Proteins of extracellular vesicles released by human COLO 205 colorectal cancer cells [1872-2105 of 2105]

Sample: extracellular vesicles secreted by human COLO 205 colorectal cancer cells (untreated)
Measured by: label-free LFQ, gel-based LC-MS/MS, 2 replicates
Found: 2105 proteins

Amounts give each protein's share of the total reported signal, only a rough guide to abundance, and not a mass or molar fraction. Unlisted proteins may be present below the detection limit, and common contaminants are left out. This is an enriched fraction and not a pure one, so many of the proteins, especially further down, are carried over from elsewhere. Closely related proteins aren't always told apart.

SLC44A4 [Q53GD3] [8 ppm, annotated in: membrane and apical cell membrane]
NCAPD2/FKBP4 [Q15021] [8 ppm, found in 1 of 2, annotated in: nucleus and cytoplasm]
MLEC [Q14165] [8 ppm, found in 1 of 2, annotated in: endoplasmic reticulum]
MVD [P53602] [7.9 ppm, found in 1 of 2, annotated in: cytoplasm]
MSH6 [P52701] [7.9 ppm, annotated in: nucleus and chromosome]
LRP5 [O75197] [7.9 ppm, found in 1 of 2, annotated in: membrane and endoplasmic reticulum]
NT5C2 [P49902] [7.9 ppm, found in 1 of 2, annotated in: cytoplasm and cytosol]
UMPS [P11172] [7.9 ppm, found in 1 of 2]
ACADVL [P49748] [7.9 ppm, found in 1 of 2, annotated in: mitochondrion]
PDE8A [O60658] [7.8 ppm, found in 1 of 2]
RAD21/RAD21L1 [O60216] [7.8 ppm, found in 1 of 2, annotated in: nucleus and chromosome]
MAN2A1 [Q16706] [7.8 ppm, found in 1 of 2, annotated in: Golgi]
UBE2Z [Q9H832] [7.8 ppm, found in 1 of 2, annotated in: cytoplasm and nucleus]
TMEM165 [Q9HC07] [7.7 ppm, found in 1 of 2, annotated in: Golgi]
PAF1 [Q8N7H5] [7.7 ppm, found in 1 of 2, annotated in: nucleus]
RASAL2 [Q9UJF2] [7.7 ppm]
RABL3 [Q5HYI8] [7.6 ppm, found in 1 of 2]
DIAPH2 [O60879] [7.6 ppm, found in 1 of 2, annotated in: cytoplasm and cytosol]
CMTR1 [Q8N1G2] [7.6 ppm, found in 1 of 2, annotated in: nucleus]
SAMHD1 [Q9Y3Z3] [7.6 ppm, found in 1 of 2, annotated in: nucleus and chromosome]
THOC5 [Q13769] [7.6 ppm, found in 1 of 2, annotated in: nucleus and cytoplasm]
FGFRL1 [Q8N441] [7.5 ppm, found in 1 of 2, annotated in: membrane]
ATP2A1 [O14983] [7.5 ppm, found in 1 of 2, annotated in: endoplasmic reticulum and sarcoplasmic reticulum membrane]
NAGK [Q9UJ70] [7.5 ppm, found in 1 of 2]
TP53BP1 [Q12888] [7.4 ppm, found in 1 of 2, annotated in: nucleus and chromosome]
TMEM132A [Q24JP5] [7.4 ppm, found in 1 of 2, annotated in: Golgi and endoplasmic reticulum]
HSPA2 [P54652] [7.4 ppm, found in 1 of 2, annotated in: cytoplasm and cytoskeleton]
WDR55 [Q9H6Y2] [7.3 ppm, found in 1 of 2, annotated in: nucleus and nucleolus]
CMSS1 [Q9BQ75] [7.3 ppm, found in 1 of 2]
DIPK2A [Q8NDZ4] [7.3 ppm, found in 1 of 2, annotated in: cytoplasmic vesicle and copi-coated vesicle]
PIK3R4 [Q99570] [7.3 ppm, found in 1 of 2, annotated in: late endosome and cytoplasmic vesicle]
RABGGTA [Q92696] [7.3 ppm, found in 1 of 2]
PABPN1/BCL2L2/PABPN1L [Q86U42] [7.2 ppm, found in 1 of 2, annotated in: nucleus and cytoplasm]
NOL6 [Q9H6R4] [7.2 ppm, found in 1 of 2, annotated in: nucleus and nucleolus]
ANK3/ANK2/ANK1 [Q12955] [7.2 ppm, found in 1 of 2, annotated in: cytoplasm and cytoskeleton]
CNOT9 [Q92600] [7.2 ppm, found in 1 of 2, annotated in: nucleus and cytoplasm]
RCL1 [Q9Y2P8] [7.2 ppm, found in 1 of 2, annotated in: nucleus and nucleolus]
ENTPD2 [Q9Y5L3] [7.2 ppm, found in 1 of 2, annotated in: cell membrane and endoplasmic reticulum]
GALNT3 [Q14435] [7 ppm, found in 1 of 2, annotated in: Golgi]
TTC38 [Q5R3I4] [7 ppm, found in 1 of 2]
NAE1 [Q13564] [7 ppm, found in 1 of 2, annotated in: cell membrane]
SHARPIN [Q9H0F6] [7 ppm, found in 1 of 2, annotated in: cytoplasm and cytosol]
FRG1 [Q14331] [7 ppm, found in 1 of 2, annotated in: nucleus and cajal body]
EBNA1BP2 [Q99848] [7 ppm, found in 1 of 2, annotated in: nucleus and nucleolus]
RICTOR [Q6R327] [6.9 ppm, found in 1 of 2, annotated in: cell membrane and endoplasmic reticulum]
POLR3B [Q9NW08] [6.9 ppm, annotated in: nucleus and cytoplasm]
RANBP2/RGPD5/RGPD8/… [P49792] [6.9 ppm, found in 1 of 2, annotated in: nucleus and nuclear pore complex]
EXOC6 [Q8TAG9] [6.9 ppm, annotated in: cytoplasm and perinuclear region]
ZNF326 [Q5BKZ1] [6.8 ppm, annotated in: nucleus]
HELZ2 [Q9BYK8] [6.8 ppm, found in 1 of 2, annotated in: cytoplasm]
BTN2A1 [Q7KYR7] [6.8 ppm, found in 1 of 2, annotated in: membrane]
SYMPK [Q92797] [6.8 ppm, found in 1 of 2, annotated in: cytoplasm and cytoskeleton]
IRF3 [Q14653] [6.8 ppm, found in 1 of 2, annotated in: cytoplasm and nucleus]
NRDC [O43847] [6.8 ppm, annotated in: mitochondrion and cell projection]
SH3GLB1 [Q9Y371] [6.8 ppm, found in 1 of 2, annotated in: cytoplasm and Golgi]
CTR9 [Q6PD62] [6.8 ppm, found in 1 of 2, annotated in: nucleus]
SH2D4A [Q9H788] [6.8 ppm, found in 1 of 2, annotated in: cytoplasm]
SARNP [P82979] [6.7 ppm, found in 1 of 2, annotated in: nucleus]
UBR1 [Q8IWV7] [6.7 ppm, found in 1 of 2, annotated in: cytoplasm and cytosol]
FUBP3 [Q96I24] [6.7 ppm, found in 1 of 2, annotated in: nucleus]
SEH1L [Q96EE3] [6.7 ppm, found in 1 of 2, annotated in: chromosome and centromere]
SMPD3 [Q9NY59] [6.7 ppm, found in 1 of 2, annotated in: Golgi and cell membrane]
CIAO1 [O76071] [6.7 ppm, found in 1 of 2, annotated in: cytoplasm]
COPG2 [Q9UBF2] [6.6 ppm, found in 1 of 2, annotated in: cytoplasm and cytosol]
IMPDH1 [P20839] [6.6 ppm, found in 1 of 2, annotated in: cytoplasm and nucleus]
METAP2 [P50579] [6.6 ppm, found in 1 of 2, annotated in: cytoplasm]
DDX18 [Q9NVP1] [6.6 ppm, found in 1 of 2, annotated in: nucleus and nucleolus]
CFTR [P13569] [6.6 ppm, found in 1 of 2, annotated in: apical cell membrane and early endosome membrane]
ADPGK [Q9BRR6] [6.5 ppm, found in 1 of 2, annotated in: secreted]
SRP54 [P61011] [6.5 ppm, found in 1 of 2, annotated in: nucleus and cytoplasm]
PUM3 [Q15397] [6.4 ppm, found in 1 of 2, annotated in: nucleus and nucleolus]
SLC19A2 [O60779] [6.4 ppm, found in 1 of 2, annotated in: cell membrane]
PTPRH [Q9HD43] [6.4 ppm, found in 1 of 2, annotated in: cell projection and microvillus membrane]
NCDN [Q9UBB6] [6.4 ppm, found in 1 of 2, annotated in: cytoplasm and cytosol]
LARP7 [Q4G0J3] [6.4 ppm, found in 1 of 2, annotated in: nucleus and nucleoplasm]
PCOLCE2 [Q9UKZ9] [6.3 ppm, found in 1 of 2, annotated in: secreted]
ELOA [Q14241] [6.3 ppm, found in 1 of 2, annotated in: nucleus]
GAK [O14976] [6.3 ppm, found in 1 of 2, annotated in: cytoplasm and perinuclear region]
FN3K [Q9H479] [6.3 ppm, found in 1 of 2]
TRIP12 [Q14669] [6.3 ppm, annotated in: nucleus and nucleoplasm]
STK16 [O75716] [6.3 ppm, found in 1 of 2, annotated in: cytoplasm and perinuclear region]
ATP6V1D [Q9Y5K8] [6.3 ppm, found in 1 of 2, annotated in: membrane and cytoplasmic vesicle]
LEO1 [Q8WVC0] [6.3 ppm, found in 1 of 2, annotated in: nucleus]
PPIC [P45877] [6.2 ppm, found in 1 of 2, annotated in: cytoplasm]
PUF60 [Q9UHX1] [6.2 ppm, found in 1 of 2, annotated in: nucleus]
TUBGCP3 [Q96CW5] [6.2 ppm, found in 1 of 2, annotated in: cytoplasm and cytoskeleton]
TMEM94 [Q12767] [6.2 ppm, found in 1 of 2, annotated in: endoplasmic reticulum]
CGN/CGNL1 [Q9P2M7] [6.2 ppm, found in 1 of 2, annotated in: cell junction and tight junction]
WDR5 [P61964] [6.1 ppm, found in 1 of 2, annotated in: nucleus]
ATP13A3 [Q9H7F0] [6.1 ppm, found in 1 of 2, annotated in: recycling endosome membrane and early endosome membrane]
RTRAF [Q9Y224] [6.1 ppm, found in 1 of 2, annotated in: nucleus and cytoplasm]
DHX36 [Q9H2U1] [6.1 ppm, found in 1 of 2, annotated in: nucleus and cytoplasm]
PHLDA2 [Q53GA4] [6.1 ppm, found in 1 of 2, annotated in: cytoplasm and membrane]
ATP9A/ATP9B [O75110] [6.1 ppm, found in 1 of 2, annotated in: early endosome membrane and recycling endosome membrane]
UFL1 [O94874] [6 ppm, found in 1 of 2, annotated in: endoplasmic reticulum and cytoplasm]
VPS18 [Q9P253] [6 ppm, found in 1 of 2, annotated in: late endosome membrane and lysosome]
PRKAR1A [P10644] [6 ppm, found in 1 of 2, annotated in: cell membrane]
ATP11C [Q8NB49] [6 ppm, found in 1 of 2, annotated in: cell membrane and endoplasmic reticulum]
SMARCE1 [Q969G3] [6 ppm, found in 1 of 2, annotated in: nucleus]
ACSL1 [P33121] [5.9 ppm, found in 1 of 2, annotated in: mitochondrion and peroxisome]
TRMT1 [Q9NXH9] [5.9 ppm, found in 1 of 2, annotated in: mitochondrion and nucleus]
CSNK1D [P48730] [5.9 ppm, found in 1 of 2, annotated in: cytoplasm and nucleus]
CDK7/DCLK3 [P50613] [5.9 ppm, found in 1 of 2, annotated in: nucleus and cytoplasm]
BAG2 [O95816] [5.9 ppm, found in 1 of 2]
SUPT6H [Q7KZ85] [5.8 ppm, found in 1 of 2, annotated in: nucleus]
MYO5C [Q9NQX4] [5.8 ppm, found in 1 of 2]
FCGRT [P55899] [5.8 ppm, found in 1 of 2, annotated in: cell membrane and endosome membrane]
WWP2 [O00308] [5.7 ppm, found in 1 of 2, annotated in: nucleus]
ITPR3/ITPR2 [Q14573] [5.7 ppm, found in 1 of 2, annotated in: endoplasmic reticulum and cytoplasmic vesicle]
ARHGEF2 [Q92974] [5.7 ppm, found in 1 of 2, annotated in: cytoplasm and cytoskeleton]
SIPA1L3 [O60292] [5.6 ppm, found in 1 of 2, annotated in: apical cell membrane]
TEP1 [Q99973] [5.6 ppm, found in 1 of 2, annotated in: nucleus and chromosome]
NLN [Q9BYT8] [5.6 ppm, found in 1 of 2, annotated in: mitochondrion and cytoplasm]
WDR26 [Q9H7D7] [5.6 ppm, found in 1 of 2, annotated in: cytoplasm and nucleus]
DCAF1 [Q9Y4B6] [5.6 ppm, found in 1 of 2, annotated in: cytoplasm and nucleus]
RASA1 [P20936] [5.5 ppm, found in 1 of 2, annotated in: cytoplasm]
MLST8 [Q9BVC4] [5.5 ppm, found in 1 of 2, annotated in: lysosome and cytoplasm]
PI4KA/PI4KAP2/PI4KAP1 [P42356] [5.5 ppm, found in 1 of 2, annotated in: cytoplasm and cell membrane]
PHF5A [Q7RTV0] [5.5 ppm, found in 1 of 2, annotated in: nucleus]
EMC2 [Q15006] [5.4 ppm, found in 1 of 2, annotated in: endoplasmic reticulum]
LAS1L [Q9Y4W2] [5.4 ppm, found in 1 of 2, annotated in: nucleus and nucleolus]
TCERG1/TCERG1L [O14776] [5.4 ppm, found in 1 of 2, annotated in: nucleus]
TIPRL [O75663] [5.4 ppm, found in 1 of 2, annotated in: cytoplasm]
MGAM2 [Q2M2H8] [5.3 ppm, found in 1 of 2, annotated in: membrane]
CPSF6 [Q16630] [5.3 ppm, found in 1 of 2, annotated in: nucleus and nucleoplasm]
RNF20 [Q5VTR2] [5.2 ppm, found in 1 of 2, annotated in: nucleus]
TBC1D10A [Q9BXI6] [5.2 ppm, found in 1 of 2, annotated in: cell projection and microvillus]
RNF13 [O43567] [5.2 ppm, found in 1 of 2, annotated in: endoplasmic reticulum and late endosome membrane]
ADGRG6 [Q86SQ4] [5.1 ppm, found in 1 of 2, annotated in: cell membrane]
CRIM1 [Q9NZV1] [5 ppm, found in 1 of 2, annotated in: secreted and cell membrane]
STRN3 [Q13033] [4.9 ppm, found in 1 of 2, annotated in: cytoplasm and membrane]
GOLGB1 [Q14789] [4.9 ppm, found in 1 of 2, annotated in: Golgi]
MTMR2 [Q13614] [4.9 ppm, found in 1 of 2, annotated in: cytoplasm and early endosome membrane]
SMAD3/SMAD2 [P84022] [4.8 ppm, annotated in: cytoplasm and nucleus]
GCLM [P48507] [4.8 ppm, found in 1 of 2]
ATP1A4 [Q13733] [4.7 ppm, found in 1 of 2, annotated in: cell membrane]
TOMM70 [O94826] [4.7 ppm, found in 1 of 2, annotated in: mitochondrion]
ZW10 [O43264] [4.7 ppm, found in 1 of 2, annotated in: cytoplasm and endoplasmic reticulum]
IKBKB [O14920] [4.7 ppm, found in 1 of 2, annotated in: cytoplasm and nucleus]
ERMP1 [Q7Z2K6] [4.6 ppm, found in 1 of 2, annotated in: endoplasmic reticulum]
PRKCD [Q05655] [4.6 ppm, found in 1 of 2, annotated in: cytoplasm and perinuclear region]
PIP4K2C [Q8TBX8] [4.5 ppm, found in 1 of 2, annotated in: endoplasmic reticulum and cytoplasm]
ANO1 [Q5XXA6] [4.5 ppm, found in 1 of 2, annotated in: apical cell membrane and presynapse]
COG2 [Q14746] [4.5 ppm, found in 1 of 2, annotated in: Golgi]
DNAJC10 [Q8IXB1] [4.4 ppm, found in 1 of 2, annotated in: endoplasmic reticulum]
PGM3 [O95394] [4.4 ppm, found in 1 of 2]
ARFIP2 [P53365] [4.4 ppm, found in 1 of 2, annotated in: Golgi]
UTP18 [Q9Y5J1] [4.4 ppm, found in 1 of 2, annotated in: nucleus and nucleolus]
LSG1 [Q9H089] [4.4 ppm, found in 1 of 2, annotated in: cytoplasm and endoplasmic reticulum]
DOK4 [Q8TEW6] [4.3 ppm, found in 1 of 2]
SIN3A [Q96ST3] [4.3 ppm, found in 1 of 2, annotated in: nucleus and nucleolus]
VPS52 [Q8N1B4] [4.3 ppm, found in 1 of 2, annotated in: Golgi and endosome membrane]
RBM15/RBM15B [Q96T37] [4.3 ppm, found in 1 of 2, annotated in: nucleus and nucleoplasm]
PTPRJ [Q12913] [4.2 ppm, annotated in: cell membrane and cell projection]
SERPINA4 [P29622] [4.2 ppm, found in 1 of 2, annotated in: secreted]
ABRAXAS2 [Q15018] [4.2 ppm, found in 1 of 2, annotated in: cytoplasm and nucleus]
ELMO3 [Q96BJ8] [4.2 ppm, found in 1 of 2, annotated in: cytoplasm]
TMC8 [Q8IU68] [4.1 ppm, found in 1 of 2, annotated in: endoplasmic reticulum and Golgi]
MFSD6 [Q6ZSS7] [4.1 ppm, found in 1 of 2, annotated in: membrane]
CRNKL1 [Q9BZJ0] [4.1 ppm, found in 1 of 2, annotated in: nucleus]
VWA5A [O00534] [4 ppm, found in 1 of 2]
ABCF3 [Q9NUQ8] [4 ppm, found in 1 of 2]
GTPBP1 [O00178] [4 ppm, annotated in: cytoplasm]
PANK4 [Q9NVE7] [4 ppm, found in 1 of 2, annotated in: cytoplasm]
SNTB2 [Q13425] [3.9 ppm, found in 1 of 2, annotated in: membrane and cytoplasmic vesicle]
ABHD10 [Q9NUJ1] [3.9 ppm, found in 1 of 2, annotated in: mitochondrion]
FAM98A [Q8NCA5] [3.9 ppm, found in 1 of 2]
VPS51 [Q9UID3] [3.9 ppm, found in 1 of 2, annotated in: Golgi and recycling endosome]
SLC39A4 [Q6P5W5] [3.8 ppm, found in 1 of 2, annotated in: cell membrane and recycling endosome membrane]
UPF2 [Q9HAU5] [3.8 ppm, found in 1 of 2, annotated in: cytoplasm and perinuclear region]
GTF3C1 [Q12789] [3.8 ppm, found in 1 of 2, annotated in: nucleus]
EXT1/EXTL1 [Q16394] [3.8 ppm, found in 1 of 2, annotated in: Golgi and endoplasmic reticulum]
EXOSC2 [Q13868] [3.7 ppm, found in 1 of 2, annotated in: cytoplasm and nucleus]
DOCK1 [Q14185] [3.7 ppm, found in 1 of 2, annotated in: cytoplasm and membrane]
HID1 [Q8IV36] [3.7 ppm, found in 1 of 2, annotated in: cytoplasm and Golgi]
AFG2A [Q8NB90] [3.7 ppm, found in 1 of 2, annotated in: cytoplasm and mitochondrion]
ACOT11 [Q8WXI4] [3.6 ppm, found in 1 of 2, annotated in: mitochondrion and cytoplasm]
NUP43 [Q8NFH3] [3.6 ppm, found in 1 of 2, annotated in: chromosome and centromere]
SELENBP1 [Q13228] [3.6 ppm, found in 1 of 2, annotated in: nucleus and cytoplasm]
DTX2 [Q86UW9] [3.5 ppm, found in 1 of 2, annotated in: cytoplasm and nucleus]
NUCB2 [P80303] [3.5 ppm, found in 1 of 2, annotated in: Golgi and membrane]
TRAF4 [Q9BUZ4] [3.5 ppm, found in 1 of 2, annotated in: cytoplasm and nucleus]
BPTF [Q12830] [3.5 ppm, found in 1 of 2, annotated in: cytoplasm and nucleus]
THOC7 [Q6I9Y2] [3.5 ppm, found in 1 of 2, annotated in: cytoplasm and nucleus]
RAP1GAP [P47736] [3.5 ppm, found in 1 of 2, annotated in: Golgi]
RAB3GAP2 [Q9H2M9] [3.4 ppm, found in 1 of 2, annotated in: cytoplasm and endoplasmic reticulum]
RNF43 [Q68DV7] [3.4 ppm, found in 1 of 2, annotated in: cell membrane and endoplasmic reticulum]
PLSCR4 [Q9NRQ2] [3.3 ppm, found in 1 of 2, annotated in: cell membrane and nucleus]
NSFL1C [Q9UNZ2] [3.2 ppm, found in 1 of 2, annotated in: nucleus and Golgi]
DDX49 [Q9Y6V7] [3.2 ppm, found in 1 of 2, annotated in: nucleus and nucleolus]
IK [Q13123] [3.2 ppm, found in 1 of 2, annotated in: nucleus and nucleoplasm]
GOLM2 [Q6P4E1] [3.2 ppm, found in 1 of 2, annotated in: membrane]
ACIN1 [Q9UKV3] [3.2 ppm, found in 1 of 2, annotated in: nucleus and nucleoplasm]
HDAC3 [O15379] [3.2 ppm, found in 1 of 2, annotated in: nucleus and chromosome]
ARHGAP23 [Q9P227] [3.1 ppm, found in 1 of 2]
FXR2 [P51116] [3.1 ppm, found in 1 of 2, annotated in: cytoplasm and cytoplasmic ribonucleoprotein granule]
PTPRB/PTPRO [P23467] [3.1 ppm, found in 1 of 2, annotated in: membrane]
FRRS1 [Q6ZNA5] [3 ppm, found in 1 of 2, annotated in: membrane]
SLC9A1 [P19634] [3 ppm, found in 1 of 2, annotated in: cell membrane and basolateral cell membrane]
VPS41 [P49754] [2.9 ppm, found in 1 of 2, annotated in: endosome membrane and late endosome membrane]
ERCC2 [P18074] [2.9 ppm, found in 1 of 2, annotated in: nucleus and cytoplasm]
GPA33 [Q99795] [2.9 ppm, found in 1 of 2, annotated in: membrane]
HS2ST1 [Q7LGA3] [2.8 ppm, found in 1 of 2, annotated in: Golgi]
SBF2 [Q86WG5] [2.8 ppm, found in 1 of 2, annotated in: cytoplasm and perinuclear region]
ITPK1 [Q13572] [2.7 ppm, found in 1 of 2]
HMGCL [P35914] [2.7 ppm, found in 1 of 2, annotated in: mitochondrion and peroxisome]
VPS53 [Q5VIR6] [2.6 ppm, found in 1 of 2, annotated in: Golgi and endosome membrane]
NEU3 [Q9UQ49] [2.6 ppm, found in 1 of 2, annotated in: cell membrane and membrane]
RALGAPB [Q86X10] [2.6 ppm, found in 1 of 2]
ENG [P17813] [2.6 ppm, found in 1 of 2, annotated in: cell membrane]
RALGAPA2 [Q2PPJ7] [2.5 ppm, found in 1 of 2, annotated in: cytoplasm]
CHD2 [O14647] [2.4 ppm, found in 1 of 2, annotated in: nucleus]
EXOSC9 [Q06265] [2.4 ppm, found in 1 of 2, annotated in: cytoplasm and nucleus]
HECTD3 [Q5T447] [2.3 ppm, found in 1 of 2, annotated in: cytoplasm and perinuclear region]
UBE3C [Q15386] [2.3 ppm, found in 1 of 2]
TRA2A [Q13595] [2.2 ppm, found in 1 of 2, annotated in: nucleus]
PPP3CB [P16298] [2.1 ppm, found in 1 of 2, annotated in: cytoplasm]
PIP4K2B [P78356] [2.1 ppm, found in 1 of 2, annotated in: endoplasmic reticulum and cell membrane]
SSH3 [Q8TE77] [2.1 ppm, found in 1 of 2, annotated in: cytoplasm and cytoskeleton]
YIPF3 [Q9GZM5] [2 ppm, found in 1 of 2, annotated in: cell membrane and cytoplasm]
VPS50 [Q96JG6] [2 ppm, found in 1 of 2, annotated in: recycling endosome and membrane]
FKBP15 [Q5T1M5] [1.9 ppm, found in 1 of 2, annotated in: cytoplasm and cell projection]
UBR5 [O95071] [1.6 ppm, found in 1 of 2, annotated in: nucleus and cytoplasm]
PECAM1 [P16284] [1.6 ppm, found in 1 of 2, annotated in: cell membrane and membrane raft]
PPP3CC [P48454] [1.6 ppm, found in 1 of 2, annotated in: mitochondrion]
GALNT7 [Q86SF2] [1.5 ppm, found in 1 of 2, annotated in: Golgi]
MARK3 [P27448] [1.3 ppm, found in 1 of 2, annotated in: cell membrane and cell projection]
ERI1 [Q8IV48] [1.3 ppm, found in 1 of 2, annotated in: cytoplasm and nucleus]
SLC43A2 [Q8N370] [1.1 ppm, found in 1 of 2, annotated in: cell membrane and basolateral cell membrane]
STX16 [O14662] [1 ppm, found in 1 of 2, annotated in: Golgi and cytoplasm]
SPATS2 [Q86XZ4] [1 ppm, found in 1 of 2, annotated in: cytoplasm]
GTF2H3 [Q13889] [0.82 ppm, found in 1 of 2, annotated in: nucleus]
CHD3 [Q12873] [0.63 ppm, found in 1 of 2, annotated in: nucleus and pml body]
MASTL [Q96GX5] [0.44 ppm, found in 1 of 2, annotated in: cytoplasm and cytoskeleton]